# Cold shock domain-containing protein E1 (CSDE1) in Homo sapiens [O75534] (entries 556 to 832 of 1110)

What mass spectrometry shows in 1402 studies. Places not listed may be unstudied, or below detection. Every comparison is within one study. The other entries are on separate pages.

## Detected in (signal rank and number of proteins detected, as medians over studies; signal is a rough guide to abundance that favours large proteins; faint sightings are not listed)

pancreatic β-like cell spheroids; rank 880 of 2400 (1 study)
imBMEP-A cells; rank 1100 of 3500 (1 study)
C1R cells; rank 860 of 2200 (1 study)
pancreatic tumor; rank 1300 of 5100 (4 studies, 1100 to 1800)
medulloblastoma tumor; rank 1700 of 8300 (1 study)
head and neck squamous cell carcinoma tumor; rank 1800 of 9200 (1 study)
NCI-H660 cells; rank 1800 of 9500 (1 study)
substantia nigra; rank 1300 of 5000 (2 studies, 1000 to 1600)
metastatic tumor; rank 840 of 2100 (1 study)
colon; rank 1200 of 4400 (7 studies, 530 to 2300)
germinal vesicle oocytes; rank 1400 of 6000 (1 study)
MCF10A cells; rank 1200 of 4500 (10 studies, middle half 840 to 1700)
NCI-H2030 cells; rank 1400 of 5600 (2 studies, 1300 to 1400)
hTERT-BJ-5ta fibroblasts; rank 900 of 2300 (1 study)
HK-2 cells; rank 1300 of 4600 (2 studies, 910 to 1600)
myospheres; rank 930 of 2500 (1 study)
brain organoids (Homo sapiens with Oropouche virus); rank 1400 of 5200 (1 study)
honeycomb cyst airway; rank 1100 of 3500 (1 study)
ileum; rank 1100 of 3500 (1 study)
skull; rank 1200 of 4200 (2 studies, 1100 to 1300)
kidney tubules; rank 1300 of 5000 (1 study)
low-density neutrophils; rank 1100 of 3200 (1 study)
high-grade glioma; rank 1100 of 3500 (2 studies, 240 to 2000)
motor cortex; rank 1000 of 3000 (1 study)
leukemic stem/progenitor cells; rank 1700 of 7800 (1 study)
memory T cells; rank 1400 of 5500 (1 study)
cortical plate; rank 960 of 2600 (1 study)
pancreatic stroma; rank 1400 of 5300 (1 study)
H1944 cells; rank 990 of 2700 (1 study)
podocytes; rank 990 of 2700 (2 studies, 650 to 1300)
white matter; rank 1100 of 3100 (4 studies, 870 to 1200)
primary hepatocytes; rank 1400 of 5400 (2 studies, 1300 to 1500)
lung; rank 1200 of 4000 (8 studies, middle half 910 to 1600)
breast; rank 1600 of 6600 (2 studies, 630 to 2600)
pancreatic islets; rank 1400 of 4700 (3 studies, 500 to 1800)
H4 cells; rank 1400 of 5100 (1 study)
VL-17A cells; rank 1600 of 6100 (1 study)
skin organoid epidermis; rank 1700 of 7100 (1 study)
HFF-1 cells (Homo sapiens with Monkeypox virus); rank 1100 of 3000 (1 study)
MCF7-TR cells; rank 710 of 1300 (1 study)
mature monocyte-derived dendritic cells; rank 1200 of 3800 (1 study)
iPSC-derived macrophages; rank 1300 of 4500 (4 studies, 850 to 1600)
naive T cells; rank 1500 of 5400 (1 study)
Capan-2 cells; rank 980 of 2400 (3 studies, 860 to 1400)
iPSC-derived astrocytes; rank 1700 of 6800 (4 studies, 960 to 3900)
pancreatic tumor epithelium; rank 1100 of 3200 (1 study)
tonsil; rank 1400 of 5000 (1 study)
CD4+ CAR-T cells; rank 1400 of 5100 (1 study)
iPSC-derived midbrain dopaminergic neurons; rank 1700 of 6800 (2 studies, 1400 to 1900)
AML cells; rank 1500 of 5800 (4 studies, 280 to 2100)
mobilized peripheral blood CD34+ cells; rank 1800 of 8300 (1 study)
H292 cells; rank 820 of 1700 (1 study)
anterior lens capsule; rank 1500 of 5500 (1 study)
prostate tumor xenograft; rank 780 of 1500 (1 study)
organotypic epidermis; rank 1700 of 6700 (1 study)
lung tumor; rank 1400 of 4700 (5 studies, 590 to 2700)
cardiac fibroblasts; rank 1100 of 3200 (2 studies, 930 to 1400)
granulosa cells; rank 1300 of 4000 (4 studies, 830 to 1300)
HLE-B3 cells; rank 1400 of 4600 (1 study)
skull bone marrow; rank 1300 of 4300 (1 study)
PL45 cells; rank 1000 of 2500 (1 study)
bronchoalveolar lavage fluid; rank 1400 of 4600 (1 study)
monocyte-derived mature dendritic cells; rank 1300 of 3900 (1 study)
jejunal enteroids; rank 1700 of 6700 (1 study)
intermediate monocytes; rank 1300 of 4100 (1 study)
HCT-15 cells; rank 1600 of 5900 (2 studies, 820 to 2400)
prostate; rank 1400 of 4700 (2 studies, 1200 to 1600)
BEAS-2B cells; rank 1500 of 5100 (2 studies, 1300 to 1700)
SK-MEL-239 cells; rank 1400 of 4700 (1 study)
BJ fibroblasts; rank 1000 of 2500 (1 study)
thymus; rank 1200 of 3100 (1 study)
mature monocyte-derived dendritic cells (Homo sapiens with human herpesvirus 1); rank 1300 of 3800 (1 study)
hepatocyte spheroids; rank 1200 of 3200 (3 studies, 1100 to 1600)
ocular surface; rank 840 of 1600 (1 study)
bone marrow mesenchymal progenitor cells; rank 1200 of 3500 (1 study)
peripheral blood leukemia cells; rank 1600 of 5600 (3 studies, 1400 to 1700)
exocrine pancreas; rank 1600 of 5800 (2 studies, 1200 to 2100)
KM12SM cells; rank 1700 of 6700 (1 study)
peripheral blood leukocytes; rank 1400 of 4100 (1 study)
mature monocyte-derived dendritic cells (Homo sapiens with human herpesvirus 2); rank 1300 of 3800 (1 study)
CFPAC-1 cells; rank 1000 of 2200 (2 studies, 900 to 1100)
oocytes; rank 930 of 1900 (1 study)
SNU-475 cells; rank 680 of 1000 (1 study)
HepAD38 cells; rank 1400 of 4400 (1 study)
HSMM-C3 cells; rank 1400 of 4100 (1 study)
adipocytes; rank 1300 of 3700 (2 studies, 1000 to 1600)
SCC-25 cells; rank 1200 of 3300 (1 study)
monocyte-derived dendritic cells; rank 1000 of 2100 (1 study)
Huh7 cells (Homo sapiens with Zika virus); rank 930 of 1800 (1 study)
epidermis of skin equivalent; rank 1300 of 3700 (1 study)
cerebellum; rank 1300 of 3700 (4 studies, 970 to 2500)
articular chondrocytes; rank 1900 of 7200 (1 study)
cortical neurons; rank 1000 of 2200 (1 study)
stem cell-derived islets; rank 1500 of 4700 (1 study)
pancreatic cancer cells; rank 1800 of 6300 (3 studies, 890 to 1900)
skeletal muscle fibers; rank 990 of 2000 (6 studies, 640 to 1400)
blood platelets; rank 1400 of 3700 (2 studies, 760 to 1900)
macrophages; rank 1300 of 3600 (2 studies, 1100 to 1500)
kidney; rank 1500 of 4200 (4 studies, 990 to 1700)
olfactory bulb; rank 1200 of 3000 (2 studies, 1200 to 1300)
monocyte-derived mature dendritic cells (Homo sapiens with Human alphaherpesvirus 1); rank 1400 of 3900 (1 study)
sensorimotor cortex; rank 1300 of 3200 (1 study)
fibroblastic foci; rank 1200 of 2700 (1 study)
brown adipocytes; rank 1300 of 3100 (1 study)
monocyte-derived mature dendritic cells (Homo sapiens with Human alphaherpesvirus 2); rank 1400 of 3900 (1 study)
olfactory neuroepithelial cells; rank 1200 of 2900 (1 study)
subcutaneous adipose tissue; rank 1400 of 3900 (3 studies, 1200 to 1900)
H1975 cells; rank 1300 of 3000 (1 study)
blastocyst; rank 1700 of 5800 (1 study)
HFE145 cells; rank 1100 of 2400 (1 study)
B cells; rank 1600 of 4900 (2 studies, 1300 to 1900)
interventricular septum; rank 1700 of 5400 (1 study)
cardiac microtissue; rank 1300 of 3300 (1 study)
skin-derived mast cells; rank 1500 of 4100 (1 study)
lung microvascular endothelial cells; rank 1600 of 4600 (1 study)
AMO-1 cells; rank 1500 of 3900 (2 studies, 560 to 2400)
colorectal cancer organoids; rank 1900 of 6200 (3 studies, 420 to 2400)
colon mucosa; rank 1400 of 3700 (4 studies, 910 to 2000)
meninges; rank 1300 of 3100 (1 study)
visceral adipose tissue; rank 1200 of 2400 (2 studies, 1000 to 1300)
hepatocytes; rank 1500 of 4100 (7 studies, 1200 to 2000)
skeletal muscle; rank 1300 of 2800 (10 studies, middle half 1200 to 1300)
H1688 cells; rank 1100 of 2200 (1 study)
middle temporal gyrus; rank 1400 of 3200 (1 study)
cultured adipocytes; rank 1900 of 6000 (1 study)
QH cells; rank 1400 of 3500 (1 study)
thoracic aorta; rank 2000 of 6800 (1 study)
liver microtissues; rank 880 of 1300 (1 study)
ascending colon; rank 1200 of 2300 (1 study)
breast tumor; rank 1600 of 4100 (7 studies, 780 to 3000)
heart; rank 1600 of 4200 (3 studies, 1600 to 2000)
circulating osteoprogenitor cells; rank 1300 of 2900 (1 study)
pancreas; rank 1700 of 4500 (5 studies, 1300 to 1900)
liver; rank 1700 of 4800 (18 studies, middle half 1500 to 2200)
dorsolateral prefrontal cortex; rank 1300 of 2800 (1 study)
epithelial cells; rank 1300 of 2900 (1 study)
prostate cancer organoids; rank 2100 of 7100 (1 study)
RH36 cells; rank 1600 of 4300 (1 study)
brainstem; rank 1600 of 4000 (1 study)
PeTa cells; rank 1500 of 3700 (1 study)
muscle-tendon tissue; rank 1400 of 3000 (1 study)
ACH-3P cells; rank 1300 of 2600 (1 study)
iPSC-derived microglia; rank 2000 of 6500 (3 studies, 650 to 2300)
MDA-MB-435 cells; rank 1100 of 2000 (1 study)
exocrine pancreas parenchyma; rank 1200 of 2500 (1 study)
intestinal organoid monolayers (Homo sapiens with microbial community); rank 2000 of 6300 (1 study)
2-cell embryo; rank 2000 of 6100 (1 study)
patient-derived glioblastoma cells; rank 1600 of 4100 (1 study)
liver metastasis; rank 2100 of 7000 (1 study)
peripheral blood AML blasts; rank 1900 of 5500 (1 study)
Huh7 cells (Homo sapiens with Poliovirus); rank 1100 of 1800 (1 study)
MKL-1 cells (Homo sapiens with Merkel cell polyomavirus); rank 1600 of 3900 (1 study)
skin; rank 1500 of 3400 (9 studies, middle half 1200 to 1700)
ReN-derived astrocytes; rank 1200 of 2300 (1 study)
HMy2.C1R cells; rank 2300 of 7700 (1 study)
glioblastoma tumor; rank 1500 of 3100 (1 study)
HSC-6 cells; rank 1500 of 3200 (1 study)
alveolar type 2 epithelial cells; rank 1300 of 2600 (1 study)
heart left ventricle; rank 2000 of 5500 (3 studies, 390 to 2000)
left ventricle; rank 1900 of 5000 (5 studies, 1100 to 2400)
sperm; rank 1900 of 5000 (5 studies, 410 to 2500)
craniopharyngioma; rank 1600 of 3600 (1 study)
prostate tumor orthograft (Homo sapiens with Mus musculus); rank 1500 of 3000 (1 study)
tear fluid; rank 1500 of 3100 (4 studies, 1200 to 1700)
CuFi-5 cells; rank 1600 of 3700 (1 study)
epithelium overlying fibroblastic foci; rank 1400 of 2500 (1 study)
myotubes; rank 1400 of 2500 (3 studies, 810 to 1600)
colorectal tumor; rank 1700 of 4000 (5 studies, 1300 to 2500)
C3A cells; rank 1600 of 3400 (1 study)
jejunal enterocytes; rank 2100 of 6200 (1 study)
left atrial appendage; rank 1300 of 2200 (1 study)
tumor interstitial fluid; rank 1300 of 2200 (1 study)
ventricular zone; rank 1400 of 2600 (1 study)
mitral valve; rank 1500 of 3000 (1 study)
esophageal epithelium; rank 1400 of 2500 (1 study)
pancreatic tumor stroma; rank 1200 of 1900 (1 study)
glomerulus; rank 1200 of 1900 (1 study)
glioblastoma primary cells; rank 1600 of 3200 (1 study)
adrenal gland; rank 2200 of 6300 (3 studies, 1600 to 2500)
jejunal mucosa; rank 2300 of 6400 (1 study)
hepatic progenitor cells; rank 1600 of 3400 (1 study)
bone marrow reticulocytes; rank 1200 of 1700 (1 study)
small airway; rank 1500 of 2600 (1 study)
MKN45 cells; rank 1400 of 2400 (1 study)
thyroid gland; rank 1900 of 4100 (2 studies, 1800 to 2000)
epidermis; rank 1400 of 2200 (2 studies, 1100 to 1700)
myocardium; rank 1600 of 2800 (1 study)
chronic lymphocytic leukemia cells; rank 1700 of 3400 (2 studies, 1300 to 2200)
urinary bladder; rank 2000 of 4600 (1 study)
AML blasts; rank 2200 of 5800 (2 studies, 1800 to 2700)
epidermal keratinocytes; rank 1600 of 2900 (3 studies, 850 to 1900)
placental villi (Homo sapiens with Zika virus); rank 1700 of 3200 (1 study)
type 2 skeletal muscle fibers; rank 1300 of 1900 (1 study)
soleus muscle; rank 2000 of 4700 (2 studies, 1300 to 2800)
patient-derived tumoroids; rank 2500 of 6600 (1 study)
placental villi; rank 1700 of 3200 (1 study)
diffuse intrinsic pontine glioma cells; rank 1600 of 2600 (1 study)
colon submucosa/wall; rank 1700 of 3000 (1 study)
HepaRG cells; rank 1400 of 2200 (2 studies, 1300 to 1500)
umbilical cord blood; rank 1400 of 2200 (1 study)
monocytes (Homo sapiens with Zika virus); rank 1600 of 2800 (1 study)
colorectal adenoma; rank 2200 of 5200 (2 studies, 2000 to 2400)
hepatocyte-like cells; rank 1800 of 3300 (1 study)
frontal cortex; rank 1900 of 3900 (4 studies, 1100 to 2300)
intrahepatic cholangiocarcinoma cell lines; rank 1600 of 2700 (1 study)
CD3+ T cells; rank 1700 of 3100 (1 study)
1411H cells; rank 1400 of 2100 (1 study)
oral squamous cell carcinoma; rank 2100 of 4600 (1 study)
carotid atherosclerotic plaque; rank 2100 of 4400 (1 study)
left ventricle myocardium; rank 1700 of 2700 (2 studies, 1600 to 1700)
NUGC-4 cells; rank 1600 of 2300 (1 study)
stratum corneum; rank 1900 of 3500 (1 study)
monocytes; rank 1800 of 3000 (3 studies, 1700 to 2100)
neutrophils; rank 2100 of 3900 (2 studies, 1600 to 2600)
kidney organoids; rank 2000 of 3800 (2 studies, 1700 to 2400)
HFF cells infected with parasites (Toxoplasma gondii with Homo sapiens); rank 2100 of 4000 (1 study)
skin mast cells; rank 1800 of 2900 (1 study)
LGG275 astrocytoma cells; rank 2500 of 5300 (1 study)
brain; rank 2300 of 4700 (5 studies, 850 to 3100)
uterine fluid; rank 1700 of 2400 (1 study)
CD8+ T cell clones; rank 1900 of 2800 (1 study)
parietal cortex; rank 2100 of 3700 (1 study)
olfactory mucosa; rank 2000 of 3300 (1 study)
aortic valve; rank 2200 of 3800 (1 study)
femoral artery; rank 2200 of 3600 (1 study)
right atrial appendage; rank 2300 of 3900 (1 study)
temporal lobe; rank 2200 of 3800 (1 study)
melanoma tumor; rank 1900 of 2700 (1 study)
skin tumor; rank 2900 of 6500 (1 study)
platelets; rank 2300 of 3800 (2 studies, 2200 to 2300)
endometrium; rank 2300 of 4000 (1 study)
adipose tissue mast cells; rank 2100 of 3000 (1 study)
rectal cancer; rank 2400 of 4000 (1 study)
blood neutrophils; rank 2800 of 4500 (3 studies, 2100 to 3100)
bile duct; rank 3100 of 4600 (1 study)
mammary xenograft tumor (Homo sapiens with Mus musculus); rank 5800 of 8300 (1 study)

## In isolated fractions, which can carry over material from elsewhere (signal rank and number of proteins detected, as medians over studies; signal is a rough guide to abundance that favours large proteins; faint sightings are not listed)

C-33 A cells, cytoplasm; rank 13 of 2300 (1 study)
Huh7 cells, cytoplasm; rank 84 of 5700 (1 study)
HEK293T cells, gel filtration complex fractions; rank 47 of 1500 (1 study)
K562 cells, NP-40-soluble fraction; rank 130 of 5400 (1 study)
angular gyrus, sarkosyl-insoluble fraction; rank 170 of 7500 (1 study)
fibroblasts, cytosol; rank 170 of 6100 (1 study)
KU812 cells, RNA-binding proteome; rank 87 of 1400 (1 study)
IMR-90 cells, insoluble fraction; rank 200 of 7300 (1 study)
fibroblasts, cytosol (Homo sapiens with Murine respirovirus); rank 210 of 5900 (1 study)
K562 cells, lysosomal insoluble fraction; rank 170 of 3600 (1 study)
HEK293T cells, microsomes; rank 240 of 6400 (1 study)
brain, sarkosyl-insoluble fraction; rank 150 of 2500 (1 study)
RPE1 cells, chromatin; rank 220 of 4600 (1 study)
fibroblasts, organelles (Homo sapiens with Murine respirovirus); rank 280 of 6700 (1 study)
fibroblasts, organelles; rank 280 of 6700 (1 study)
Huh7 cells, nucleus; rank 290 of 4200 (1 study)
IMR-90 cells, soluble fraction; rank 470 of 7100 (1 study)
BEAS-2B cells, nucleus; rank 350 of 3600 (1 study)
HEK293 cells, cytosol; rank 360 of 3500 (1 study)
OVCAR-8 cells, cell surface; rank 220 of 1300 (1 study)
OE21 cells, culture medium; rank 220 of 1200 (1 study)
HEK293 cells, soluble fraction; rank 410 of 4300 (1 study)
HEK293F cells, cytoplasm; rank 470 of 5700 (1 study)
fibroblasts, nucleus; rank 530 of 6600 (1 study)
frontal cortex, sarkosyl-insoluble fraction; rank 310 of 2100 (1 study)
substantia nigra pars compacta, neuromelanin granules; rank 240 of 1200 (1 study)
fibroblasts, nucleus (Homo sapiens with Murine respirovirus); rank 560 of 6600 (1 study)
cerebral cortex, synaptoneurosomes; rank 510 of 5400 (1 study)
PC-3 cells, membranes; rank 490 of 4600 (1 study)
BLaER1 cells, chromatin; rank 530 of 4800 (1 study)
MDA-MB-231 cells, culture medium; rank 430 of 3000 (1 study)
keratinocytes, integrin adhesion complexes; rank 300 of 1500 (1 study)
apoptotic bodies, extracellular vesicles; rank 380 of 2200 (1 study)
HEK293F cells, cytosol; rank 440 of 2900 (1 study)
foreskin fibroblasts, cytoplasm; rank 640 of 5900 (1 study)
MEG-01 cells, secretome; rank 410 of 2300 (1 study)
pancreatic cancer cell lines, culture medium; rank 560 of 4100 (1 study)
cerebral cortex, insoluble fraction; rank 300 of 1200 (1 study)
spinal cord, synaptoneurosomes; rank 660 of 5500 (1 study)
U937 cells, culture medium; rank 410 of 2100 (1 study)
HBEC34-KT cells, culture medium; rank 630 of 5000 (1 study)